== Bos taurus Peptidyl-prolyl cis-trans isomerase C (PPIC) ==

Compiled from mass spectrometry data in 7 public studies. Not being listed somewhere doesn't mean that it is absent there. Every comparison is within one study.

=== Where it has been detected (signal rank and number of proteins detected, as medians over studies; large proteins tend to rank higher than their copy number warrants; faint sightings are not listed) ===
* soft palate epithelial cells (Bos taurus with Foot-and-mouth disease virus)	no. 370 of 2400 (1 study)
* myoblasts	no. 590 of 4800 (1 study)
* endometrial epithelial cells	no. 1100 of 1700 (1 study)
* cumulus cells	no. 1500 of 2100 (1 study)
* testis	no. 2400 of 4400 (1 study)
* granulosa cells	no. 2700 of 4100 (1 study)

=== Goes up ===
* heat inactivation after EV depletion vs no heat inactivation, in small extracellular vesicles isolated by ultracentrifugation from foetal bovine serum: 3× (n=3)
* heat inactivation after EV depletion vs heat inactivation before EV depletion, in small extracellular vesicles isolated by ultracentrifugation from foetal bovine serum: 1.6× (n=3)